# cct4 (T-complex protein 1 subunit delta), Xenopus tropicalis

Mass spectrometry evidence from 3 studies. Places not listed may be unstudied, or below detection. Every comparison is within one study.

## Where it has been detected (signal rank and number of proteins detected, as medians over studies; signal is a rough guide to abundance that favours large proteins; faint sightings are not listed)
- embryo | no. 48 of 1900 (1 study)
- back skin | no. 270 of 2100 (1 study)
- toe tip | no. 330 of 2300 (1 study)
- toe tip with claw | no. 470 of 2100 (1 study)

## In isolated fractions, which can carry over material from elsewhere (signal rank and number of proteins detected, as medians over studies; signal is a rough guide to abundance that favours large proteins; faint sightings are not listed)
- skin, stratum corneum | no. 320 of 1200 (1 study)

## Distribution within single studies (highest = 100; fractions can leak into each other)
- back skin 100, toe tip 63, toe tip with claw 49

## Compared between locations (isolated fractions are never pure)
- clawed inner toe tips vs back skin [Xenopus tropicalis]: 2.1x lower (n=3)